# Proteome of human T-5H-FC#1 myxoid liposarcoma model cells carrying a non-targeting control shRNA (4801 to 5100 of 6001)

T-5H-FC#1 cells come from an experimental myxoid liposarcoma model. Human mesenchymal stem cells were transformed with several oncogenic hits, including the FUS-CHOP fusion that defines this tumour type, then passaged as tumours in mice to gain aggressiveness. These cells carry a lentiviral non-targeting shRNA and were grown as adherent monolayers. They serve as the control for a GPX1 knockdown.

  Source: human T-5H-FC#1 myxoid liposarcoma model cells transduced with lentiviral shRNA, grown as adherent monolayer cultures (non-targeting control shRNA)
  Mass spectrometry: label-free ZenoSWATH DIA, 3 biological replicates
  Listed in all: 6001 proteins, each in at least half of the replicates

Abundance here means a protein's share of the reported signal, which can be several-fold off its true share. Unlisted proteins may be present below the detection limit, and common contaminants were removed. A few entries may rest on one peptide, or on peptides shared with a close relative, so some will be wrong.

  Transgelin-3 (TAGLN3)  14 ppm
  Serine hydrolase BPHL (BPHL)  14 ppm
  ATP-dependent RNA helicase DDX55 (DDX55)  14 ppm
  Bcl-2-like protein 12 (BCL2L12)  14 ppm
  WD repeat-containing protein 75 (WDR75)  14 ppm
  Cerebellar degeneration-related protein 2 (CDR2)  14 ppm
  G-protein-signaling modulator 1 (GPSM1)  14 ppm
  Mothers against decapentaplegic homolog 5 (SMAD5)  14 ppm
  Beta-arrestin-2 (ARRB2)  14 ppm
  Kinesin-like protein KIF3A (KIF3A)  13 ppm
  Phospholipid phosphatase 2 (PLPP2)  13 ppm
  Bifunctional polynucleotide phosphatase/kinase (PNKP)  13 ppm
  Cytidine deaminase (CDA)  13 ppm
  Adrenocortical dysplasia protein homolog (ACD)  13 ppm
  Syntaxin-3 (STX3)  13 ppm
  Pseudouridylate synthase 1 homolog (PUS1)  13 ppm
  BLOC-1-related complex subunit 6 (BORCS6)  13 ppm
  GTP-binding protein 8 (GTPBP8)  13 ppm
  MYND-type zinc finger-containing chromatin reader ZMYND8 (ZMYND8)  13 ppm
  F-box/LRR-repeat protein 12 (FBXL12)  13 ppm
  Sorting nexin-15 (SNX15)  13 ppm
  Signal peptidase complex catalytic subunit SEC11C (SEC11C)  13 ppm
  rRNA methyltransferase 2, mitochondrial (MRM2)  13 ppm
  Conserved oligomeric Golgi complex subunit 2 (COG2)  13 ppm
  Anaphase-promoting complex subunit 1 (ANAPC1)  13 ppm
  Katanin p60 ATPase-containing subunit A-like 1 (KATNAL1)  13 ppm
  Mitotic-spindle organizing protein 1 (MZT1)  13 ppm
  Sorting nexin-7 (SNX7)  13 ppm
  Regulation of nuclear pre-mRNA domain-containing protein 2 (RPRD2)  13 ppm
  Mediator of RNA polymerase II transcription subunit 21 (MED21)  13 ppm
  V-type proton ATPase 116 kDa subunit a 1 (ATP6V0A1)  13 ppm
  Ribosomal RNA processing protein 36 homolog (RRP36)  13 ppm
  Serine dehydratase-like (SDSL)  13 ppm
  Very-long-chain (3R)-3-hydroxyacyl-CoA dehydratase 2 (HACD2)  13 ppm
  Myotubularin-related protein 9 (MTMR9)  13 ppm
  Mitotic deacetylase-associated SANT domain protein (MIDEAS)  13 ppm
  Anaphase-promoting complex subunit CDC26 (CDC26)  13 ppm
  Glucocorticoid modulatory element-binding protein 2 (GMEB2)  13 ppm
  RNA 3'-terminal phosphate cyclase-like protein (RCL1)  13 ppm
  Periodic tryptophan protein 2 homolog (PWP2)  13 ppm
  Poly [ADP-ribose] polymerase 2 (PARP2)  13 ppm
  Adenosine deaminase (ADA)  13 ppm
  Transcription elongation factor 1 homolog (ELOF1)  13 ppm
  Thrombospondin-2 (THBS2)  13 ppm
  ER degradation-enhancing alpha-mannosidase-like protein 3 (EDEM3)  13 ppm
  Serine incorporator 1 (SERINC1)  13 ppm
  Sphingolipid delta(4)-desaturase DES1 (DEGS1)  13 ppm
  Angiogenic factor with G patch and FHA domains 1 (AGGF1)  13 ppm
  Histone-lysine N-methyltransferase NSD2 (NSD2)  13 ppm
  Zinc finger CCCH-type with G patch domain-containing protein (ZGPAT)  13 ppm
  Mitogen-activated protein kinase 9 (MAPK9)  13 ppm
  Nucleotidyltransferase MB21D2 (MB21D2)  13 ppm
  Segment polarity protein dishevelled homolog DVL-3 (DVL3)  13 ppm
  TATA box-binding protein-like 1 (TBPL1)  13 ppm
  Probable U3 small nucleolar RNA-associated protein 11 (UTP11)  13 ppm
  Integral membrane protein 2B (ITM2B)  13 ppm
  F-box/WD repeat-containing protein 11 (FBXW11)  13 ppm
  E3 ubiquitin-protein ligase MGRN1 (MGRN1)  13 ppm
  TBC1 domain family member 9B (TBC1D9B)  13 ppm
  Glucoside xylosyltransferase 1 (GXYLT1)  13 ppm
  G protein pathway suppressor 2 (GPS2)  13 ppm
  RNA binding motif protein, X-linked-like-1 (RBMXL1)  13 ppm
  4-hydroxyphenylpyruvate dioxygenase-like protein (HPDL)  13 ppm
  Histone-lysine N-methyltransferase EZH2 (EZH2)  13 ppm
  Transcription factor Sp3 (SP3)  13 ppm
  Transcription factor ETV6 (ETV6)  13 ppm
  Double-stranded RNA-binding protein Staufen homolog 2 (STAU2)  13 ppm
  Sororin (CDCA5)  13 ppm
  Protein N-terminal asparagine amidohydrolase (NTAN1)  13 ppm
  C1GALT1-specific chaperone 1 (C1GALT1C1)  13 ppm
  E3 SUMO-protein ligase PIAS2 (PIAS2)  13 ppm
  Apoptotic protease-activating factor 1 (APAF1)  13 ppm
  Nesprin-2 (SYNE2)  13 ppm
  TP53-regulated inhibitor of apoptosis 1 (TRIAP1)  13 ppm
  Centrin-3 (CETN3)  13 ppm
  Phosphopantothenoylcysteine decarboxylase (PPCDC)  13 ppm
  Exportin-6 (XPO6)  13 ppm
  Maternal embryonic leucine zipper kinase (MELK)  13 ppm
  WD repeat-containing protein 37 (WDR37)  13 ppm
  Ganglioside-induced differentiation-associated protein 2 (GDAP2)  13 ppm
  Cyclin-C (CCNC)  13 ppm
  Vitamin K-dependent gamma-carboxylase (GGCX)  13 ppm
  Coilin (COIL)  13 ppm
  rRNA N(6)-adenosine-methyltransferase ZCCHC4 (ZCCHC4)  13 ppm
  N-alpha-acetyltransferase 40 (NAA40)  13 ppm
  Histone chaperone ASF1B (ASF1B)  13 ppm
  Tryptophan--tRNA ligase, mitochondrial (WARS2)  13 ppm
  Protein tyrosine phosphatase type IVA 2 (PTP4A2)  13 ppm
  Unconventional myosin-Va (MYO5A)  13 ppm
  MYO18A  13 ppm
  Zinc transporter ZIP10 (SLC39A10)  13 ppm
  Ganglioside-induced differentiation-associated protein 1 (GDAP1)  13 ppm
  SH3 domain-binding protein 5-like (SH3BP5L)  13 ppm
  Nuclear protein AMMECR1 (AMMECR1)  13 ppm
  Translation factor GUF1, mitochondrial (GUF1)  13 ppm
  1-acyl-sn-glycerol-3-phosphate acyltransferase epsilon (AGPAT5)  13 ppm
  Cytochrome c oxidase assembly protein COX16 homolog, mitochondrial (COX16)  13 ppm
  Girdin (CCDC88A)  13 ppm
  Carnitine O-acetyltransferase (CRAT)  13 ppm
  TGF-beta receptor type-2 (TGFBR2)  13 ppm
  RNA binding protein fox-1 homolog 2 (RBFOX2)  13 ppm
  Distal membrane-arm assembly complex protein 2 (DMAC2)  13 ppm
  Xylulose kinase (XYLB)  13 ppm
  Kinesin-like protein KIF13B (KIF13B)  13 ppm
  ATP-dependent DNA helicase DDX31 (DDX31)  13 ppm
  NF-kappa-B-activating protein (NKAP)  13 ppm
  Cell surface hyaluronidase CEMIP2 (CEMIP2)  13 ppm
  tRNA-splicing endonuclease subunit Sen15 (TSEN15)  13 ppm
  Folylpolyglutamate synthase, mitochondrial (FPGS)  13 ppm
  BLOC-1-related complex subunit 5 (BORCS5)  13 ppm
  Cell cycle checkpoint protein RAD1 (RAD1)  13 ppm
  Glycerol-3-phosphate acyltransferase 4 (GPAT4)  12 ppm
  BLOC-2 complex member HPS6 (HPS6)  12 ppm
  SUN domain-containing protein 2 (SUN2)  12 ppm
  Integrator complex subunit 9 (INTS9)  12 ppm
  RELT-like protein 1 (RELL1)  12 ppm
  Eukaryotic elongation factor 2 kinase (EEF2K)  12 ppm
  Mediator of RNA polymerase II transcription subunit 23 (MED23)  12 ppm
  Ataxin-3 (ATXN3)  12 ppm
  Serine/threonine-protein kinase greatwall (MASTL)  12 ppm
  ORC ubiquitin ligase 1 (OBI1)  12 ppm
  G-protein coupled receptor-associated sorting protein 2 (GPRASP2)  12 ppm
  Thyroid transcription factor 1-associated protein 26 (CCDC59)  12 ppm
  Receptor expression-enhancing protein 3 (REEP3)  12 ppm
  Nitric oxide-associated protein 1 (NOA1)  12 ppm
  Msx2-interacting protein (SPEN)  12 ppm
  Pre-mRNA-splicing factor 18 (PRPF18)  12 ppm
  Dickkopf-related protein 3 (DKK3)  12 ppm
  Protein capicua homolog (CIC)  12 ppm
  Xaa-Pro aminopeptidase 3 (XPNPEP3)  12 ppm
  Ubiquinone biosynthesis protein COQ9, mitochondrial (COQ9)  12 ppm
  Histone acetyltransferase KAT7 (KAT7)  12 ppm
  Colorectal mutant cancer protein (MCC)  12 ppm
  Very long chain fatty acid elongase 1 (ELOVL1)  12 ppm
  Tripartite motif-containing protein 26 (TRIM26)  12 ppm
  Beta-1,4-galactosyltransferase 7 (B4GALT7)  12 ppm
  HEAT repeat-containing protein 5B (HEATR5B)  12 ppm
  Phosphatidylinositol 5-phosphate 4-kinase type-2 beta (PIP4K2B)  12 ppm
  Kinetochore-associated protein NSL1 homolog (NSL1)  12 ppm
  Golgi-associated plant pathogenesis-related protein 1 (GLIPR2)  12 ppm
  Ubiquitin-protein ligase E3A (UBE3A)  12 ppm
  SWI/SNF-related matrix-associated actin-dependent regulator of chromatin subfamily A containing DEAD/H box 1 (SMARCAD1)  12 ppm
  RUN and FYVE domain-containing protein 2 (RUFY2)  12 ppm
  Zinc finger CCHC domain-containing protein 17 (ZCCHC17)  12 ppm
  Transmembrane protein 201 (TMEM201)  12 ppm
  HAUS augmin-like complex subunit 6 (HAUS6)  12 ppm
  Secernin-2 (SCRN2)  12 ppm
  Methionine--tRNA ligase, mitochondrial (MARS2)  12 ppm
  Histone acetyltransferase p300 (EP300)  12 ppm
  Serine/threonine-protein kinase D2 (PRKD2)  12 ppm
  Endonuclease domain-containing 1 protein (ENDOD1)  12 ppm
  Guanine nucleotide-binding protein G(I)/G(S)/G(O) subunit gamma-11 (GNG11)  12 ppm
  Spindle and kinetochore-associated protein 3 (SKA3)  12 ppm
  GH3 domain-containing protein (GHDC)  12 ppm
  Choline transporter-like protein 1 (SLC44A1)  12 ppm
  S1 RNA-binding domain-containing protein 1 (SRBD1)  12 ppm
  Ribosomal protein S6 kinase beta-1 (RPS6KB1)  12 ppm
  Peroxisomal membrane protein PEX13 (PEX13)  12 ppm
  Phosphatidylinositol 4-phosphate 5-kinase type-1 alpha (PIP5K1A)  12 ppm
  Complex I assembly factor TIMMDC1, mitochondrial (TIMMDC1)  12 ppm
  Syndecan-4 (SDC4)  12 ppm
  Vacuolar protein sorting-associated protein 41 homolog (VPS41)  12 ppm
  Solute carrier family 25 member 32 (SLC25A32)  12 ppm
  Proteasome subunit beta type-10 (PSMB10)  12 ppm
  Apolipoprotein E (APOE)  12 ppm
  Coiled-coil domain-containing protein 97 (CCDC97)  12 ppm
  RABGAP1L  12 ppm
  Rho guanine nucleotide exchange factor 17 (ARHGEF17)  12 ppm
  Mitochondrial tRNA methylthiotransferase CDK5RAP1 (CDK5RAP1)  12 ppm
  Atlastin-1 (ATL1)  12 ppm
  RAF proto-oncogene serine/threonine-protein kinase (RAF1)  12 ppm
  Beta-1,4-galactosyltransferase 1 (B4GALT1)  12 ppm
  Gamma-tubulin complex component 4 (TUBGCP4)  12 ppm
  Serine/threonine-protein kinase mTOR (MTOR)  12 ppm
  Retinitis pigmentosa 9 protein (RP9)  12 ppm
  Nucleoporin NUP42 (NUP42)  12 ppm
  Lysine-specific demethylase PHF2 (PHF2)  12 ppm
  SH3KBP1-binding protein 1 (SHKBP1)  12 ppm
  tRNA (cytosine(72)-C(5))-methyltransferase NSUN6 (NSUN6)  12 ppm
  Dual specificity protein phosphatase 14 (DUSP14)  12 ppm
  CUX1  12 ppm
  CKLF-like MARVEL transmembrane domain-containing protein 3 (CMTM3)  12 ppm
  Ufm1-specific protease 2 (UFSP2)  12 ppm
  Pterin-4-alpha-carbinolamine dehydratase 2 (PCBD2)  12 ppm
  Uridine-cytidine kinase-like 1 (UCKL1)  12 ppm
  E3 ubiquitin-protein ligase UBR1 (UBR1)  12 ppm
  Germinal-center associated nuclear protein (MCM3AP)  12 ppm
  A-kinase anchor protein 11 (AKAP11)  12 ppm
  Pantothenate kinase 2, mitochondrial (PANK2)  12 ppm
  Cathepsin S (CTSS)  12 ppm
  DNA topoisomerase 2-beta (TOP2B)  12 ppm
  Vam6/Vps39-like protein (VPS39)  12 ppm
  Integrator complex subunit 8 (INTS8)  12 ppm
  Phospholysine phosphohistidine inorganic pyrophosphate phosphatase (LHPP)  12 ppm
  Myb/SANT-like DNA-binding domain-containing protein 2 (MSANTD2)  12 ppm
  Protein FosB (FOSB)  12 ppm
  COMM domain-containing protein 5 (COMMD5)  12 ppm
  Ribonuclease P protein subunit p21 (RPP21)  12 ppm
  Dual specificity protein phosphatase 4 (DUSP4)  12 ppm
  Glycoprotein-N-acetylgalactosamine 3-beta-galactosyltransferase 1 (C1GALT1)  12 ppm
  NAD(P)H oxidoreductase RTN4IP1, mitochondrial (RTN4IP1)  12 ppm
  Zinc finger and BTB domain-containing protein 38 (ZBTB38)  12 ppm
  E3 ubiquitin-protein ligase RNF31 (RNF31)  12 ppm
  Tether containing UBX domain for GLUT4 (ASPSCR1)  12 ppm
  Nucleolar protein 12 (NOL12)  12 ppm
  Abasic site processing protein HMCES (HMCES)  12 ppm
  Double-stranded RNA-specific editase 1 (ADARB1)  12 ppm
  Pyroglutamyl-peptidase 1 (PGPEP1)  12 ppm
  ADP-ribosylation factor-like protein 6-interacting protein 6 (ARL6IP6)  12 ppm
  Ceramide-1-phosphate transfer protein (CPTP)  12 ppm
  Mitochondrial peptide methionine sulfoxide reductase (MSRA)  12 ppm
  Pleckstrin homology domain-containing family F member 2 (PLEKHF2)  12 ppm
  CKLF-like MARVEL transmembrane domain-containing protein 6 (CMTM6)  12 ppm
  Sentrin-specific protease 1 (SENP1)  12 ppm
  HAUS augmin-like complex subunit 1 (HAUS1)  12 ppm
  Kelch repeat and BTB domain-containing protein 2 (KBTBD2)  12 ppm
  Vacuolar protein sorting-associated protein 51 homolog (VPS51)  12 ppm
  Putative GTP-binding protein 6 (GTPBP6)  12 ppm
  Sorting nexin-18 (SNX18)  12 ppm
  AP-5 complex subunit mu-1 (AP5M1)  12 ppm
  55 kDa erythrocyte membrane protein (MPP1)  12 ppm
  Peregrin (BRPF1)  12 ppm
  Polypeptide N-acetylgalactosaminyltransferase 10 (GALNT10)  12 ppm
  CUE domain-containing protein 2 (CUEDC2)  12 ppm
  Serine/threonine-protein kinase A-Raf (ARAF)  12 ppm
  Coronin-7 (CORO7)  12 ppm
  Intermembrane lipid transfer protein VPS13C (VPS13C)  12 ppm
  UPF0729 protein C18orf32 (C18orf32)  12 ppm
  Tax1-binding protein 1 (TAX1BP1)  12 ppm
  PIN2/TERF1-interacting telomerase inhibitor 1 (PINX1)  12 ppm
  OTU domain-containing protein 7B (OTUD7B)  12 ppm
  1-acyl-sn-glycerol-3-phosphate acyltransferase beta (AGPAT2)  12 ppm
  LETM1 domain-containing protein LETM2, mitochondrial (LETM2)  12 ppm
  Semaphorin-7A (SEMA7A)  12 ppm
  Volume-regulated anion channel subunit LRRC8C (LRRC8C)  12 ppm
  Kinesin-associated protein 3 (KIFAP3)  12 ppm
  DnaJ homolog subfamily C member 16 (DNAJC16)  12 ppm
  Mitogen-activated protein kinase kinase kinase 2 (MAP3K2)  11 ppm
  Serine/threonine-protein kinase 25 (STK25)  11 ppm
  E3 ubiquitin-protein ligase HERC2 (HERC2)  11 ppm
  Alpha-catulin (CTNNAL1)  11 ppm
  Condensin-2 complex subunit H2 (NCAPH2)  11 ppm
  Intersectin-2 (ITSN2)  11 ppm
  Evolutionarily conserved signaling intermediate in Toll pathway, mitochondrial (ECSIT)  11 ppm
  Programmed cell death protein 2-like (PDCD2L)  11 ppm
  Motile sperm domain-containing protein 2 (MOSPD2)  11 ppm
  Synaptic vesicle glycoprotein 2A (SV2A)  11 ppm
  HAUS augmin-like complex subunit 2 (HAUS2)  11 ppm
  CXXC-type zinc finger protein 1 (CXXC1)  11 ppm
  Anaphase-promoting complex subunit 2 (ANAPC2)  11 ppm
  Ribosomal protein S6 kinase alpha-4 (RPS6KA4)  11 ppm
  Probable arginine--tRNA ligase, mitochondrial (RARS2)  11 ppm
  Serine/threonine-protein phosphatase 6 regulatory ankyrin repeat subunit C (ANKRD52)  11 ppm
  Histone H3-7 (H3-7)  11 ppm
  Tudor domain-containing protein 7 (TDRD7)  11 ppm
  RING-type E3 ubiquitin-protein ligase PPIL2 (PPIL2)  11 ppm
  F-box only protein 30 (FBXO30)  11 ppm
  PTB-containing, cubilin and LRP1-interacting protein (PID1)  11 ppm
  EEF1A lysine methyltransferase 1 (EEF1AKMT1)  11 ppm
  Derlin-2 (DERL2)  11 ppm
  Zinc finger CCHC-type and RNA-binding motif-containing protein 1 (ZCRB1)  11 ppm
  Nuclear valosin-containing protein-like (NVL)  11 ppm
  Selenocysteine lyase (SCLY)  11 ppm
  Glycerol kinase (GK)  11 ppm
  Ubiquitin carboxyl-terminal hydrolase 28 (USP28)  11 ppm
  Short coiled-coil protein (SCOC)  11 ppm
  Large ribosomal subunit protein bL33m (MRPL33)  11 ppm
  High affinity copper uptake protein 1 (SLC31A1)  11 ppm
  Nucleoredoxin (NXN)  11 ppm
  Bis(monoacylglycero)phosphate synthase CLN5 (CLN5)  11 ppm
  Centromere protein M (CENPM)  11 ppm
  Zinc fingers and homeoboxes protein 1 (ZHX1)  11 ppm
  Solute carrier family 2, facilitated glucose transporter member 3 (SLC2A3)  11 ppm
  Protein phosphatase 1 regulatory subunit 12C (PPP1R12C)  11 ppm
  Tyrosyl-DNA phosphodiesterase 1 (TDP1)  11 ppm
  Elongin-A (ELOA)  11 ppm
  FERM domain-containing protein 6 (FRMD6)  11 ppm
  Type 2 phosphatidylinositol 4,5-bisphosphate 4-phosphatase (PIP4P2)  11 ppm
  TBC1 domain family member 10A (TBC1D10A)  11 ppm
  Tuftelin (TUFT1)  11 ppm
  BSD domain-containing protein 1 (BSDC1)  11 ppm
  Protein AF1q (MLLT11)  11 ppm
  Pseudouridylate synthase PUS7L (PUS7L)  11 ppm
  5-taurinomethyluridine-[tRNA] synthase subunit MTO1, mitochondrial (MTO1)  11 ppm
  Up-regulator of cell proliferation (URGCP)  11 ppm
  Ectonucleoside triphosphate diphosphohydrolase 6 (ENTPD6)  11 ppm
  Bcl-2-like protein 2 (BCL2L2)  11 ppm
  Protein MAK16 homolog (MAK16)  11 ppm
  Mitochondrial fission regulator 1 (MTFR1)  11 ppm
  Mediator of RNA polymerase II transcription subunit 9 (MED9)  11 ppm
  DNL-type zinc finger protein (DNLZ)  11 ppm
  SLC9A3R1  11 ppm
  Dedicator of cytokinesis protein 4 (DOCK4)  11 ppm
  Retinoic acid-induced protein 3 (GPRC5A)  11 ppm
  Anaphase-promoting complex subunit 5 (ANAPC5)  11 ppm
  DNA-directed RNA polymerase, mitochondrial (POLRMT)  11 ppm
  LisH domain-containing protein ARMC9 (ARMC9)  11 ppm
  ADP-ribosylation factor-binding protein GGA3 (GGA3)  11 ppm
  Sodium bicarbonate cotransporter 3 (SLC4A7)  11 ppm
  Upstream stimulatory factor 2 (USF2)  11 ppm